TG 62:4

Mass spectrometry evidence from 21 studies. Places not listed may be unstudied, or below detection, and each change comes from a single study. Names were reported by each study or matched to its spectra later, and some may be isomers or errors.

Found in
* blood plasma (Homo sapiens); 5 studies
* blood plasma (Rattus norvegicus); 2 studies
* K562 cells (Homo sapiens); 1 study
* BT-549 cells (Homo sapiens); 1 study
* 22Rv1 cells (Homo sapiens); 1 study
* hepatocytes (Homo sapiens); 1 study
* stool (Homo sapiens); 1 study
* blood serum (Homo sapiens); 1 study
* Hep3B cells (Homo sapiens); 1 study
* sciatic nerve (Mus musculus); 1 study
* kidney (Mus musculus); 1 study
* lung airways (Mus musculus); 1 study
* blood serum (Mus musculus); 1 study
* blood serum (Mus musculus with Toxoplasma gondii); 1 study
* heart (Mus musculus); 1 study
* supraspinatus muscle (Rattus norvegicus); 1 study
* blood serum (Rattus norvegicus); 1 study

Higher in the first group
* blood plasma of healthy adults in a meal-challenge crossover study; GLA-rich borage oil meal vs control fat meal, both at 2 h: 6.2-fold (n=20)
* blood plasma of healthy adults in a meal-challenge crossover study; GLA-rich borage oil meal vs control fat meal, both at 4 h: 5.1-fold (n=20)
* blood plasma of healthy adults in a meal-challenge crossover study; 2 h after GLA-rich meal vs fasting baseline: 12-fold (n=22)
* blood plasma of healthy adult volunteers; 2 h vs 0 h after a gamma-linolenic acid (borage oil) meal: 14-fold (n=22)
* blood plasma of healthy adult volunteers; 4 h vs 0 h after a gamma-linolenic acid (borage oil) meal: 10-fold (n=22)
* blood plasma of healthy adult volunteers; gamma-linolenic acid (borage oil) meal vs control-fat meal, 2 h after the meal: 7.3-fold (n=20)
* blood plasma of healthy adult volunteers; gamma-linolenic acid (borage oil) meal vs control-fat meal, 4 h after the meal: 5.4-fold (n=20)
* blood plasma of healthy adults; 2 h after GLA-rich borage oil meal vs before the meal: 8.1-fold (n=22)
* blood plasma of healthy adults; 4 h after GLA-rich borage oil meal vs before the meal: 6.2-fold (n=22)
* blood plasma of healthy adults; GLA-rich borage oil meal vs control fat meal, both 2 h after the meal: 5.1-fold (n=20)
* blood plasma of healthy adults; GLA-rich borage oil meal vs control fat meal, both 4 h after the meal: 4.7-fold (n=20)
* blood plasma of healthy adults; 2 h vs 0 h after gamma-linolenic acid fat meal: 11-fold (n=22)
* blood plasma of healthy adults; 4 h vs 0 h after gamma-linolenic acid fat meal: 7.8-fold (n=22)
* blood plasma of healthy adults; gamma-linolenic acid fat meal vs control fat meal, 2 h after the meal: 6.4-fold (n=20)
* blood plasma of healthy adults; gamma-linolenic acid fat meal vs control fat meal, 4 h after the meal: 4.8-fold (n=20)
* blood plasma of healthy adult volunteers; GLA fat meal (4 h) vs control fat meal (4 h): 19-fold (n=20)
* blood plasma of healthy adult volunteers; 2 h after GLA fat meal vs baseline: 86-fold (n=22)
* blood plasma of healthy adult volunteers; 4 h after GLA fat meal vs baseline: 62-fold (n=22)
* blood plasma of healthy adult humans; 2 h vs 0 h after gamma-linolenic acid fat meal: 21-fold (n=22)
* blood plasma of healthy adult humans; 4 h vs 0 h after gamma-linolenic acid fat meal: 15-fold (n=22)
* blood plasma of healthy adult humans; gamma-linolenic acid fat meal vs control fat meal, at 2 h: 9.4-fold (n=20)
* blood plasma of healthy adult humans; gamma-linolenic acid fat meal vs control fat meal, at 4 h: 8.5-fold (n=20)
* blood plasma of healthy adults; GLA-rich borage oil meal vs control fat meal, 2 h after the meal: 12-fold (n=20)
* blood plasma of healthy adults; GLA-rich borage oil meal vs control fat meal, 4 h after the meal: 9.6-fold (n=20)
* blood plasma of healthy adults; 2 h after GLA-rich borage oil meal vs before the meal: 32-fold (n=22)
* blood plasma of healthy adults; 4 h after GLA-rich borage oil meal vs before the meal: 22-fold (n=22)
* blood plasma of healthy adults; gamma-linolenic acid (borage oil) meal vs control fat meal, both at 2 h: 4.8-fold (n=20)
* blood plasma of rats fed a low-fat control diet; after meal vs before meal, control low-fat diet: 2.7-fold (n=10)
* blood plasma of rats fed a high-fat diet; after meal vs before meal, high-fat diet: 1.8-fold (n=10)
* human Hep3B cells expressing wild-type PNPLA3; oleic acid (24 h) vs basal medium, in wild-type PNPLA3 cells: 3.1-fold (n=12)
* cultured primary human hepatocytes; fatty acid-enriched medium vs untreated: 2.8-fold (n=4)
* human K562 cells; 1000 nM methotrexate (24 h) vs vehicle: 2.9-fold (n=10)
* left supraspinatus muscle of rats; 60 days after rotator cuff tear vs before tear: 22-fold (n=5)

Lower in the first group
* plasma of female mice with experimental autoimmune encephalomyelitis; lauric acid-rich diet vs normal chow, both with vehicle: 5.6-fold (n=9)
* blood plasma of rats fed a high-fat diet vs blood plasma of rats fed a low-fat control diet; high-fat diet vs low-fat control diet, after meal: 2-fold (n=10)
* serum of adult male and female Sprague-Dawley rats; repeated closed-head impacts vs sham, 4 h after: 2.7-fold (n=11)
* microdissected lung airways of adult male BALB/c mice; house dust mite sensitization vs saline, filtered air: 1.7-fold (n=8)